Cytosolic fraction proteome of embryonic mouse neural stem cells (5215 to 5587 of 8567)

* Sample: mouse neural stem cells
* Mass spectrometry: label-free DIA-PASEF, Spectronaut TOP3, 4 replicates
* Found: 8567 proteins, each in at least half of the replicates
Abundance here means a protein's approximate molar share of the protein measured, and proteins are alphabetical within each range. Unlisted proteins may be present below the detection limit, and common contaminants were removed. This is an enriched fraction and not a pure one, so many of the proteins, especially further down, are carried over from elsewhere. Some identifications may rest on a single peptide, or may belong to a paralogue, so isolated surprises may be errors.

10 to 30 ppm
gene	protein	annotated in
Abhd11	sn-1-specific diacylglycerol lipase ABHD11	mitochondrion
Abhd12	Lysophosphatidylserine lipase ABHD12	endoplasmic reticulum and mitochondrion
Adgrl2	Adhesion G protein-coupled receptor L2	postsynaptic cell membrane
Adnp	Activity-dependent neuroprotector homeobox protein	nucleus and chromosome
Afg3l1	Mitochondrial inner membrane m-AAA protease component AFG3L1	mitochondrion
Aftph	Aftiphilin	cytoplasm and perinuclear region
Ag2	Uncharacterized protein C11orf96 homolog	cytoplasm
Ahsp	Alpha-hemoglobin-stabilizing protein	cytoplasm
Aida	Axin interactor, dorsalization-associated protein	
Alkbh2	DNA oxidative demethylase ALKBH2	nucleus and nucleolus
Alkbh4	Alpha-ketoglutarate-dependent dioxygenase alkB homolog 4	cytoplasm and nucleus
Amfr	E3 ubiquitin-protein ligase AMFR	endoplasmic reticulum
Ap4m1	AP-4 complex subunit mu-1	Golgi and early endosome
Ap4s1	AP-4 complex subunit sigma-1	Golgi
Appl2	DCC-interacting protein 13-beta	early endosome membrane and nucleus
Arhgap10	Rho GTPase-activating protein 10	cytoplasm and perinuclear region
Armc1	Armadillo repeat-containing protein 1	cytoplasm and mitochondrion
Atg2a	Autophagy-related protein 2 homolog A	preautophagosomal structure membrane and lipid droplet
Atox1	Copper transport protein ATOX1	
Atp1b2	Sodium/potassium-transporting ATPase subunit beta-2	cell membrane
Atp8a1	Phospholipid-transporting ATPase IA	cytoplasmic vesicle and secretory vesicle
Atxn7l3b	Ataxin-7-like protein 3B	cytoplasm
Auh	Methylglutaconyl-CoA hydratase, mitochondrial	mitochondrion
B1ARW8	Uncharacterized protein C1orf122 homolog	
Baiap2	BAR/IMD domain-containing adapter protein 2	cytoplasm and membrane
Bcl10	B-cell lymphoma/leukemia 10	cytoplasm and membrane raft
Bicd1	Protein bicaudal D homolog 1	Golgi
Bin3	Bridging integrator 3	cytoplasm and cytoskeleton
Bloc1s5	Biogenesis of lysosome-related organelles complex 1 subunit 5	
Brms1	Breast cancer metastasis-suppressor 1 homolog	nucleus and cytoplasm
Bsdc1	BSD domain-containing protein 1	
Btrc	F-box/WD repeat-containing protein 1A	cytoplasm and nucleus
C9orf72	Guanine nucleotide exchange factor C9orf72 homolog	nucleus and cytoplasm
Ca13	Carbonic anhydrase 13	
Calb1	Calbindin	
Camkmt	Calmodulin-lysine N-methyltransferase	cytoplasm and nucleus
Casp7	Caspase-7	cytoplasm and cytosol
Ccdc167	Coiled-coil domain-containing protein 167	membrane
Ccne1	G1/S-specific cyclin-E1	nucleus
Cd34	Hematopoietic progenitor cell antigen CD34	membrane
Cd47	Leukocyte surface antigen CD47	cell membrane
Cdkn2c	Cyclin-dependent kinase 4 inhibitor C	
Cebpz	CCAAT/enhancer-binding protein zeta	nucleus
Cend1	Cell cycle exit and neuronal differentiation protein 1	membrane
Cep120	Centrosomal protein of 120 kDa	cytoplasm and cytoskeleton
Cep250	Centrosome-associated protein CEP250	cytoplasm and perinuclear region
Cep70	Centrosomal protein of 70 kDa	cytoplasm and cytoskeleton
Cept1	Choline/ethanolaminephosphotransferase 1	endoplasmic reticulum and nucleus
Chchd6	MICOS complex subunit Mic25	mitochondrion
Chfr	E3 ubiquitin-protein ligase CHFR	nucleus and pml body
Clptm1l	Lipid scramblase CLPTM1L	endoplasmic reticulum
Clspn	Claspin	nucleus
Cmpk2	UMP-CMP kinase 2, mitochondrial	mitochondrion
Coa7	Cytochrome c oxidase assembly factor 7	mitochondrion
Col18a1	Collagen alpha-1(XVIII) chain	secreted and extracellular space
Col3a1	Collagen alpha-1(III) chain	secreted and extracellular space
Col4a1	Collagen alpha-1(IV) chain	secreted and extracellular space
Cop1	E3 ubiquitin-protein ligase COP1	nucleus and cytoplasm
Cox7a2l	Cytochrome c oxidase subunit 7A2-like, mitochondrial	mitochondrion
Cplx2	Complexin-2	cytoplasm and cytosol
Cradd	Death domain-containing protein CRADD	cytoplasm and nucleus
Crb2	Protein crumbs homolog 2	apical cell membrane
Creb5	Cyclic AMP-responsive element-binding protein 5	nucleus
Cstpp1	Centriolar satellite-associated tubulin polyglutamylase complex regulator 1	cytoplasm and cytoskeleton
Cygb	Cytoglobin	cytoplasm and nucleus
Dach1	Dachshund homolog 1	nucleus
Dapp1	Dual adapter for phosphotyrosine and 3-phosphotyrosine and 3-phosphoinositide	cytoplasm and membrane
Dcun1d4	DCN1-like protein 4	nucleus
Ddx51	ATP-dependent RNA helicase DDX51	nucleus and nucleolus
Def8	Differentially expressed in FDCP 8	
Dennd5b	DENN domain-containing protein 5B	membrane
Dhcr7	7-dehydrocholesterol reductase	endoplasmic reticulum
Dhrs7b	Dehydrogenase/reductase SDR family member 7B	endoplasmic reticulum
Dhx33	ATP-dependent RNA helicase DHX33	nucleus and nucleolus
Donson	Protein downstream neighbor of Son	nucleus
Dtx3	Probable E3 ubiquitin-protein ligase DTX3	cytoplasm
Dus2	tRNA-dihydrouridine(20) synthase [NAD(P)+]-like	cytoplasm and endoplasmic reticulum
Dync2i1	Cytoplasmic dynein 2 intermediate chain 1	cell projection and cilium
E2f3	Transcription factor E2F3	nucleus
Ehbp1	EH domain-binding protein 1	cytoplasm and membrane
Ehmt2	Histone-lysine N-methyltransferase EHMT2	nucleus and chromosome
Emc3	ER membrane protein complex subunit 3	endoplasmic reticulum
Eme1	Structure-specific endonuclease subunit EME1	nucleus and nucleolus
Engase	Cytosolic endo-beta-N-acetylglucosaminidase	cytoplasm and cytosol
Eola1	Protein EOLA1	
Ercc3	General transcription and DNA repair factor IIH helicase/translocase subunit XPB	nucleus
Ercc6	DNA excision repair protein ERCC-6	nucleus and chromosome
Ercc8	DNA excision repair protein ERCC-8	nucleus and chromosome
Erf	ETS domain-containing transcription factor ERF	nucleus
Erg28	Ergosterol biosynthetic protein 28 homolog	endoplasmic reticulum
Espl1	Separin	cytoplasm and nucleus
Fam117b	Protein FAM117B	
Fam118a	Protein FAM118A	membrane
Fam171a2	Protein FAM171A2	membrane
Fam184b	Protein FAM184B	
Fanca	Fanconi anemia group A protein homolog	nucleus and cytoplasm
Fdft1	Squalene synthase	endoplasmic reticulum
Fdxr	NADPH:adrenodoxin oxidoreductase, mitochondrial	mitochondrion
Flot2	Flotillin-2	cell membrane and membrane
Flt1	Vascular endothelial growth factor receptor 1	cell membrane and endosome
Flywch2	FLYWCH family member 2	
Frmd5	FERM domain-containing protein 5	cell junction and adherens junction
Fut11	GDP-fucose protein O-fucosyltransferase 4	endoplasmic reticulum
Fzd1	Frizzled-1	cell membrane
Fzd2	Frizzled-2	membrane and cell membrane
Fzr1	Fizzy-related protein homolog	
Garem2	GRB2-associated and regulator of MAPK protein 2	
Gcc1	GRIP and coiled-coil domain-containing protein 1	cytoplasm and Golgi
Gen1	Flap endonuclease GEN homolog 1	nucleus
Glb1	Beta-galactosidase	lysosome
Glipr2	Golgi-associated plant pathogenesis-related protein 1	Golgi
Glmp	Glycosylated lysosomal membrane protein	lysosome
Gm2a	Ganglioside GM2 activator	lysosome
Gmeb1	Glucocorticoid modulatory element-binding protein 1	nucleus and cytoplasm
Golga7	Golgin subfamily A member 7	Golgi
Gpatch1	G patch domain-containing protein 1	
Gpcpd1	Glycerophosphocholine phosphodiesterase GPCPD1	cytoplasm and cytosol
Gpr107	Protein GPR107	cell membrane and Golgi
Gprasp2	G-protein coupled receptor-associated sorting protein 2	
Gpt2	Alanine aminotransferase 2	
Gpx7	Glutathione peroxidase 7	secreted
Gstk1	Glutathione S-transferase kappa 1	mitochondrion
Gtdc1	tRNA-queuosine alpha-mannosyltransferase	cytoplasm and nucleus
Gtf3a	Transcription factor IIIA	nucleus
Guf1	Translation factor Guf1, mitochondrial	mitochondrion
H6pd	GDH/6PGL endoplasmic bifunctional protein	endoplasmic reticulum
Hacd2	Very-long-chain (3R)-3-hydroxyacyl-CoA dehydratase 2	endoplasmic reticulum
Hace1	E3 ubiquitin-protein ligase HACE1	Golgi and cytoplasm
Hdhd5	Haloacid dehalogenase-like hydrolase domain-containing 5	
Higd1a	HIG1 domain family member 1A, mitochondrial	mitochondrion
Hip1r	Huntingtin-interacting protein 1-related protein	cytoplasm and perinuclear region
Hsbp1	Heat shock factor-binding protein 1	nucleus
Hspa12b	Heat shock 70 kDa protein 12B	
Hyal2	Hyaluronidase-2	cell membrane
Ifitm2	Interferon-induced transmembrane protein 2	cell membrane and lysosome
Ift57	Intraflagellar transport protein 57 homolog	cell projection and cilium
Ino80b	INO80 complex subunit B	nucleus and nucleolus
Itfg2	KICSTOR complex protein ITFG2	lysosome
Jmjd4	2-oxoglutarate and iron-dependent oxygenase JMJD4	cytoplasm
Kalrn	Kalirin	cytoplasm and cytoskeleton
Kctd2	BTB/POZ domain-containing protein KCTD2	
Kctd3	BTB/POZ domain-containing protein KCTD3	cell membrane
Kdm2b	Lysine-specific demethylase 2B	nucleus and nucleolus
Kdm6b	Lysine-specific demethylase 6B	nucleus
Kif1c	Kinesin-like protein KIF1C	cytoplasm and cytoskeleton
Kif5a	Kinesin heavy chain isoform 5A	cytoplasm and perinuclear region
Kif7	Kinesin-like protein KIF7	cell projection and cilium
Krit1	Krev interaction trapped protein 1	cytoplasm and cytoskeleton
Krt19	Keratin, type I cytoskeletal 19	
Lamb1	Laminin subunit beta-1	secreted and extracellular space
Lats1	Serine/threonine-protein kinase LATS1	cytoplasm and cytoskeleton
Lias	Lipoyl synthase, mitochondrial	mitochondrion
Lin9	Protein lin-9 homolog	nucleus and nucleoplasm
Lix1	Protein limb expression 1 homolog	
Lmnb2	Lamin-B2	nucleus
Lmo4	LIM domain transcription factor LMO4	
Lpin2	Phosphatidate phosphatase LPIN2	nucleus and cytoplasm
Lsg1	Large subunit GTPase 1 homolog	cytoplasm and endoplasmic reticulum
Lsr	Lipolysis-stimulated lipoprotein receptor	cell membrane and cell junction
Ly6h	Lymphocyte antigen 6H	cell membrane
Lyrm2	LYR motif-containing protein 2	mitochondrion
Lyz1	Lysozyme C-1	secreted
Lzts1	Leucine zipper putative tumor suppressor 1	cytoplasm and cell membrane
Macroh2a2	Core histone macro-H2A.2	nucleus and chromosome
Maob	Amine oxidase [flavin-containing] B	mitochondrion
Map2k3	Dual specificity mitogen-activated protein kinase kinase 3	
Map3k7	Mitogen-activated protein kinase kinase kinase 7	cytoplasm and cell membrane
Marchf5	E3 ubiquitin-protein ligase MARCHF5	mitochondrion and endoplasmic reticulum
Marchf6	E3 ubiquitin-protein ligase MARCHF6	endoplasmic reticulum
Mcm10	Protein MCM10 homolog	nucleus
Mdc1	Mediator of DNA damage checkpoint protein 1	nucleus and chromosome
Med27	Mediator of RNA polymerase II transcription subunit 27	nucleus
Meis2	Homeobox protein Meis2	nucleus and cytoplasm
Mex3d	RNA-binding protein MEX3D	cytoplasm and nucleus
Mgst3	Glutathione S-transferase 3, mitochondrial	mitochondrion
Mis18a	Protein Mis18-alpha	nucleus and chromosome
Mitd1	MIT domain-containing protein 1	late endosome membrane and midbody
Mkrn1	E3 ubiquitin-protein ligase makorin-1	
Mllt3	Protein AF-9	nucleus and chromosome
Mob3a	MOB kinase activator 3A	
Mpp7	MAGUK p55 subfamily member 7	membrane and lateral cell membrane
Mpzl1	Myelin protein zero-like protein 1	membrane
Mrpl16	Large ribosomal subunit protein uL16m	mitochondrion
Mrpl20	Large ribosomal subunit protein bL20m	mitochondrion
Mrpl51	Large ribosomal subunit protein mL51	mitochondrion
Mrps16	Small ribosomal subunit protein bS16m	mitochondrion
Mrps17	Small ribosomal subunit protein uS17m	mitochondrion
Mrps34	Small ribosomal subunit protein mS34	mitochondrion
Msh5	MutS protein homolog 5	
Msrb3	Methionine-R-sulfoxide reductase B3, mitochondrial	endoplasmic reticulum
Mtcl1	Microtubule cross-linking factor 1	lateral cell membrane and apical cell membrane
Mtf1	Metal regulatory transcription factor 1	nucleus and cytoplasm
Mtfr1l	Mitochondrial fission regulator 1-like	mitochondrion
Mthfd2	Bifunctional methylenetetrahydrofolate dehydrogenase/cyclohydrolase, mitochondrial	mitochondrion
Mtif2	Translation initiation factor IF-2, mitochondrial	mitochondrion
Mtmr1	Phosphatidylinositol-3-phosphate phosphatase MTMR1	cell membrane and cytoplasm
Mtmr12	Myotubularin-related protein 12	cytoplasm and sarcoplasmic reticulum
Mycn	N-myc proto-oncogene protein	nucleus
Nbn	Nibrin	nucleus and chromosome
Nek1	Serine/threonine-protein kinase Nek1	nucleus and cytoplasm
Nfix	Nuclear factor 1 X-type	nucleus
Nip7	60S ribosome subunit biogenesis protein NIP7 homolog	nucleus and nucleolus
Nlgn3	Neuroligin-3	cell membrane and synapse
Nnat	Neuronatin	
Noc3l	Nucleolar complex protein 3 homolog	nucleus and nucleolus
Nprl3	GATOR1 complex protein NPRL3	lysosome
Nr1h2	Oxysterols receptor LXR-beta	nucleus
Nradd	Death domain-containing membrane protein NRADD	cell membrane and nucleus
Nsl1	Kinetochore-associated protein NSL1 homolog	nucleus and chromosome
Nsmce2	E3 SUMO-protein ligase NSE2	nucleus and chromosome
Ntpcr	Cancer-related nucleoside-triphosphatase homolog	
Nudt22	Uridine diphosphate glucose pyrophosphatase NUDT22	
Orc4	Origin recognition complex subunit 4	nucleus
Otud7b	OTU domain-containing protein 7B	cytoplasm and nucleus
Oxnad1	Oxidoreductase NAD-binding domain-containing protein 1	
Oxr1	Oxidation resistance protein 1	mitochondrion and nucleus
Pabir1	P2R1A-PPP2R2A-interacting phosphatase regulator 1	nucleus and cytoplasm
Panx1	Pannexin-1	cell membrane and endoplasmic reticulum
Pard6b	Partitioning defective 6 homolog beta	cytoplasm and cell membrane
Pax6	Paired box protein Pax-6	nucleus and cytoplasm
Pcyox1	Prenylcysteine oxidase 1	lysosome
Pdk2	[Pyruvate dehydrogenase (acetyl-transferring)] kinase isozyme 2, mitochondrial	mitochondrion
Pet117	Protein PET117 homolog, mitochondrial	mitochondrion
Phlpp2	PH domain leucine-rich repeat-containing protein phosphatase 2	cytoplasm and membrane
Pik3c2a	Phosphatidylinositol 4-phosphate 3-kinase C2 domain-containing subunit alpha	cell membrane and cytoplasmic vesicle
Pip4k2a	Phosphatidylinositol 5-phosphate 4-kinase type-2 alpha	cell membrane and nucleus
Pip5k1c	Phosphatidylinositol 4-phosphate 5-kinase type-1 gamma	cell membrane and endomembrane system
Pklr	Pyruvate kinase PKLR	
Plekha7	Pleckstrin homology domain-containing family A member 7	cell junction and adherens junction
Plekhf2	Pleckstrin homology domain-containing family F member 2	early endosome membrane and endoplasmic reticulum
Plxnd1	Plexin-D1	cell membrane and cell projection
Pof1b	Protein POF1B	cell junction and tight junction
Pogk	Pogo transposable element with KRAB domain	nucleus
Polr1d	DNA-directed RNA polymerases I and III subunit RPAC2	nucleus and nucleolus
Polr3k	DNA-directed RNA polymerase III subunit RPC10	nucleus
Ppox	Protoporphyrinogen oxidase	mitochondrion
Ppp2r5b	Serine/threonine-protein phosphatase 2A 56 kDa regulatory subunit beta isoform	cytoplasm
Ppt2	Lysosomal thioesterase PPT2	lysosome
Prkaa2	5'-AMP-activated protein kinase catalytic subunit alpha-2	cytoplasm and nucleus
Prkd1	Serine/threonine-protein kinase D1	cytoplasm and cell membrane
Pwp2	Periodic tryptophan protein 2 homolog	nucleus and nucleolus
Q9CR55	UPF0547 protein C16orf87 homolog	
Qrsl1	Glutamyl-tRNA(Gln) amidotransferase subunit A, mitochondrial	mitochondrion
Rab11fip2	Rab11 family-interacting protein 2	cell membrane and recycling endosome membrane
Rab12	Ras-related protein Rab-12	recycling endosome membrane and lysosome
Rad51ap1	RAD51-associated protein 1	chromosome and nucleus
Rad9a	Cell cycle checkpoint control protein RAD9A	nucleus
Ramac	RNA guanine-N7 methyltransferase activating subunit	nucleus
Rap2b	Ras-related protein Rap-2b	recycling endosome membrane
Rapgef2	Rap guanine nucleotide exchange factor 2	cytoplasm and perinuclear region
Rasa3	Ras GTPase-activating protein 3	
Rassf4	Ras association domain-containing protein 4	
Rbm12b2	RNA-binding protein 12B-B	
Reep5	Receptor expression-enhancing protein 5	endoplasmic reticulum and sarcoplasmic reticulum membrane
Relch	RAB11-binding protein RELCH	recycling endosome and Golgi
Ripor1	Rho family-interacting cell polarization regulator 1	cytoplasm and Golgi
Rmc1	Regulator of MON1-CCZ1 complex	lysosome and late endosome membrane
Rmdn3	Regulator of microtubule dynamics protein 3	mitochondrion and cytoplasm
Rnaseh1	Ribonuclease H1	cytoplasm
Rnf168	E3 ubiquitin-protein ligase RNF168	nucleus
Rnf4	E3 ubiquitin-protein ligase RNF4	cytoplasm and nucleus
Rogdi	Protein rogdi homolog	nucleus and presynapse
Rpf1	Ribosome production factor 1	nucleus and nucleolus
Rrn3	RNA polymerase I-specific transcription initiation factor RRN3	nucleus and nucleolus
Rrp15	RRP15-like protein	
Rrp7a	Ribosomal RNA-processing protein 7 homolog A	nucleus and nucleolus
Rsrc1	Serine/Arginine-related protein 53	nucleus and cytoplasm
Rsrp1	Arginine/serine-rich protein 1	nucleus
Rxrb	Retinoic acid receptor RXR-beta	nucleus and cytoplasm
S100pbp	S100P-binding protein	nucleus
Scamp5	Secretory carrier-associated membrane protein 5	cell membrane and Golgi
Scg3	Secretogranin-3	cytoplasmic vesicle and secretory vesicle
Sclt1	Sodium channel and clathrin linker 1	cytoplasm and cytoskeleton
Sde2	Splicing regulator SDE2	nucleus and cytoplasm
Sec61a2	Protein transport protein Sec61 subunit alpha isoform 2	endoplasmic reticulum
Selenof	Selenoprotein F	endoplasmic reticulum
Selenoo	Protein adenylyltransferase SelO, mitochondrial	mitochondrion
Sema4b	Semaphorin-4B	membrane
Senp5	Sentrin-specific protease 5	nucleus and nucleolus
Serinc2	Serine incorporator 2	cell membrane
Sfxn3	Sideroflexin-3	mitochondrion
Shtn1	Shootin-1	perikaryon and cell projection
Slc25a51	Mitochondrial nicotinamide adenine dinucleotide transporter SLC25A51	mitochondrion
Slc27a4	Long-chain fatty acid transport protein 4	endoplasmic reticulum
Slc30a7	Zinc transporter 7	Golgi and cytoplasmic vesicle
Slc38a1	Sodium-coupled neutral amino acid symporter 1	cell membrane
Slc7a1	High affinity cationic amino acid transporter 1	cell membrane
Slirp	SRA stem-loop-interacting RNA-binding protein, mitochondrial	mitochondrion and nucleus
Slit1	Slit homolog 1 protein	secreted
Smarcc2	SWI/SNF complex subunit SMARCC2	nucleus
Smcr8	Guanine nucleotide exchange protein SMCR8	cytoplasm and nucleus
Snn	Stannin	mitochondrion
Snx18	Sorting nexin-18	endomembrane system and endosome membrane
Snx9	Sorting nexin-9	cytoplasmic vesicle membrane and cell membrane
Sowahc	Ankyrin repeat domain-containing protein SOWAHC	
Spdl1	Protein Spindly	cytoplasm and cytoskeleton
Sppl2a	Signal peptide peptidase-like 2A	late endosome membrane and lysosome
Spryd4	SPRY domain-containing protein 4	
Spta1	Spectrin alpha chain, erythrocytic 1	cytoplasm and cytoskeleton
Srcin1	SRC kinase signaling inhibitor 1	cytoplasm and cytoskeleton
Stard3nl	STARD3 N-terminal-like protein	late endosome membrane
Stil	SCL-interrupting locus protein homolog	cytoplasm and cytosol
Stk38l	Serine/threonine-protein kinase 38-like	cytoplasm and cytoskeleton
Sumf2	Inactive C-alpha-formylglycine-generating enzyme 2	endoplasmic reticulum
Supt20h	Transcription factor SPT20 homolog	
Svbp	Small vasohibin-binding protein	cytoplasm and secreted
Syne1	Nesprin-1	nucleus and cytoplasm
Synj2bp	Synaptojanin-2-binding protein	mitochondrion and cytoplasm
Syt1	Synaptotagmin-1	cytoplasmic vesicle and secretory vesicle membrane
Taf10	Transcription initiation factor TFIID subunit 10	nucleus
Taf5	Transcription initiation factor TFIID subunit 5	nucleus
Tanc1	Protein TANC1	postsynaptic density
Taok3	Serine/threonine-protein kinase TAO3	cytoplasm and cell membrane
Tbc1d23	TBC1 domain family member 23	Golgi and cytoplasmic vesicle
Tceal3	Transcription elongation factor A protein-like 3	nucleus
Terf2ip	Telomeric repeat-binding factor 2-interacting protein 1	nucleus and cytoplasm
Tesk2	Dual specificity testis-specific protein kinase 2	nucleus
Tgfbr1	TGF-beta receptor type-1	cell membrane and cell junction
Thnsl2	Threonine synthase-like 2	
Timm10b	Mitochondrial import inner membrane translocase subunit Tim10 B	mitochondrion
Timm21	Mitochondrial import inner membrane translocase subunit Tim21	mitochondrion
Tm9sf1	Transmembrane 9 superfamily member 1	lysosome and cytoplasmic vesicle
Tmco1	Calcium load-activated calcium channel	endoplasmic reticulum and Golgi
Tmed1	Transmembrane emp24 domain-containing protein 1	cell membrane and endoplasmic reticulum
Tmeff1	Tomoregulin-1	cell membrane
Tmem132a	Transmembrane protein 132A	Golgi and endoplasmic reticulum
Tmem258	Dolichyl-diphosphooligosaccharide--protein glycosyltransferase subunit TMEM258	membrane and endoplasmic reticulum
Tmem263	Transmembrane protein 263	membrane
Tmem35a	Novel acetylcholine receptor chaperone	peroxisome and cytoplasmic vesicle
Topors	E3 ubiquitin-protein ligase Topors	nucleus and pml body
Trim62	E3 ubiquitin-protein ligase TRIM62	cytoplasm
Triobp	TRIO and F-actin-binding protein	nucleus and cytoplasm
Trit1	tRNA dimethylallyltransferase	mitochondrion and cytoplasm
Tst	Thiosulfate sulfurtransferase	mitochondrion
Tubgcp5	Gamma-tubulin complex component 5	cytoplasm and cytoskeleton
Tvp23b	Golgi apparatus membrane protein TVP23 homolog B	membrane
Uap1l1	UDP-N-acetylhexosamine pyrophosphorylase-like protein 1	
Ube2g2	Ubiquitin-conjugating enzyme E2 G2	endoplasmic reticulum and lipid droplet
Ube2l6	Ubiquitin/ISG15-conjugating enzyme E2 L6	
Ubn2	Ubinuclein-2	
Ubtd2	Ubiquitin domain-containing protein 2	cytoplasm
Ubxn10	UBX domain-containing protein 10	cell projection and cilium
Ugcg	Ceramide glucosyltransferase	Golgi
Urm1	Ubiquitin-related modifier 1	cytoplasm
Usb1	U6 snRNA phosphodiesterase 1	nucleus
Usf2	Upstream stimulatory factor 2	nucleus
Usp40	Ubiquitin carboxyl-terminal hydrolase 40	
Usp45	Ubiquitin carboxyl-terminal hydrolase 45	photoreceptor inner segment and cytoplasm
Utp4	U3 small nucleolar RNA-associated protein 4 homolog	nucleus and nucleolus
Vamp4	Vesicle-associated membrane protein 4	Golgi
Vill	Villin-like protein	
Vps41	Vacuolar protein sorting-associated protein 41 homolog	endosome membrane and late endosome membrane
Wdr24	GATOR2 complex protein WDR24	lysosome
Wdr81	WD repeat-containing protein 81	early endosome membrane and late endosome membrane
Wrap73	WD repeat-containing protein WRAP73	cytoplasm and cytoskeleton
Wwc1	Protein KIBRA	cytoplasm and perinuclear region
Xrcc3	DNA repair protein XRCC3	nucleus and cytoplasm
Yes1	Tyrosine-protein kinase Yes	cell membrane and cytoplasm
Yipf4	Protein YIPF4	Golgi
Ypel5	Protein yippee-like 5	nucleus and cytoplasm
Zbtb33	Transcriptional regulator Kaiso	nucleus
Zc4h2	Zinc finger C4H2 domain-containing protein	cytoplasm and nucleus
Zeb2	Zinc finger E-box-binding homeobox 2	nucleus and chromosome
Zfand2b	AN1-type zinc finger protein 2B	endoplasmic reticulum
Zfp2	Zinc finger protein ZFP2	nucleus
Zfp39	Zinc finger protein 39	nucleus
Zfyve1	Zinc finger FYVE domain-containing protein 1	Golgi and endoplasmic reticulum
Zhx1	Zinc fingers and homeoboxes protein 1	nucleus
Zik1	Zinc finger protein interacting with ribonucleoprotein K	nucleus
Zmym3	Zinc finger MYM-type protein 3	nucleus
Znf518a	Zinc finger protein 518A	nucleus
Znf672	Zinc finger protein 672	nucleus
Zranb1	Ubiquitin thioesterase Zranb1	cytoplasm and nucleus